## SCO6966, Lipase in Streptomyces coelicolor

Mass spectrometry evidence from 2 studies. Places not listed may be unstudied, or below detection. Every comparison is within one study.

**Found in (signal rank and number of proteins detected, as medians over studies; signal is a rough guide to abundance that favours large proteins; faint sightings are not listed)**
  cultured cells — rank 1200 of 1900 (2 studies, 990 to 1400)

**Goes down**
  strain 2H1I vs wild type — Streptomyces coelicolor colonies grown on SFM agar — 1.8-fold (n=3)
  strain 9H1A vs wild type — Streptomyces coelicolor colonies grown on SFM agar — 1.5-fold (n=3)
  strain 9H1B vs wild type — Streptomyces coelicolor colonies grown on SFM agar — 1.6-fold (n=3)